Xenopus tropicalis Septin-2B (sept2-B)

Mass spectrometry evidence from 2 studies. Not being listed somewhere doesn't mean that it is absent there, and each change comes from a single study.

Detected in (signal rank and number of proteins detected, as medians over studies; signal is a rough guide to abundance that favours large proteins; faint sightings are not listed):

toe tip  #480 of 2300 (1 study)
toe tip with claw  #500 of 2100 (1 study)
back skin  #640 of 2100 (1 study)
embryo  #640 of 1900 (1 study)